# Tryptophan and indole metabolites in conditioned medium of human BT549 breast cancer cells in forced suspension

BT549 is a human triple-negative breast cancer cell line. Here it was grown in forced suspension on poly-HEMA-coated plates, a condition that raises expression of the tryptophan-degrading enzyme TDO2. The cells were given DMSO vehicle for 48 hours, and the spent medium was profiled with a targeted panel of tryptophan and indole metabolites. The medium contains fetal bovine serum, so some compounds may come from the serum rather than from the cells.

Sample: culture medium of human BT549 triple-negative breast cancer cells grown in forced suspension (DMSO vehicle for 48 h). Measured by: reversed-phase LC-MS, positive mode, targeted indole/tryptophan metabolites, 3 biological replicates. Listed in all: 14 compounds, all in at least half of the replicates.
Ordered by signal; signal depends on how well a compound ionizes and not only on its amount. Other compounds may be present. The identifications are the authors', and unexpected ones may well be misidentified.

| rank | name |
| --- | --- |
| 1 | Tryptophan |
| 2 | Kynurenine or Formyl-5-hydroxykynurenamine |
| 3 | Picolinic acid |
| 4 | 5-Hydroxyindoleacetic acid |
| 5 | Anthranilic acid |
| 6 | N-Formylkynurenine |
| 7 | Indole |
| 8 | 5-Hydroxytryptophan |
| 9 | Kynurenic acid |
| 10 | Indoxyl |
| 11 | Indolepyruvic acid |
| 12 | Indole-3-acetic acid |
| 13 | Indole-3-acetaldehyde |
| 14 | Hydroxyindoleacetylglycine |

Tryptophan, which comes mostly from the culture medium itself, dominates the panel. Products of the kynurenine branch follow, including the kynurenine signal, picolinic acid, anthranilic acid and N-formylkynurenine, which is consistent with active breakdown of tryptophan by the cells. The kynurenine peak could not be told apart from formyl-5-hydroxykynurenamine.